Title: Gallus gallus GSR (Glutathione reductase)

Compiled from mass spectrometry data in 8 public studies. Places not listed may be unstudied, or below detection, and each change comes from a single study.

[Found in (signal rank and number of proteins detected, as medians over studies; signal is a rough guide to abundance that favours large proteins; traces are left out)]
  DT40 cells	#1000 of 5100 (2 studies, 850 to 1200)
  bursa of Fabricius (Gallus gallus with Reticuloendotheliosis virus)	#1100 of 5600 (1 study)
  liver	#1100 of 5300 (1 study)
  brain	#1300 of 6300 (1 study)
  chondrogenic micromass culture	#1400 of 5900 (1 study)
  midbrain	#2300 of 5800 (1 study)

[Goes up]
  day 6 vs day 1 of chondrogenic culture — chondrogenic micromass cultures from chicken embryonic limb bud chondroprogenitor cells — 1.5x (n=3)

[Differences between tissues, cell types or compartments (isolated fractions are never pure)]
  migrasomes (collagen) vs cell body — Gallus gallus embryo cells — 1.6x lower (n=3)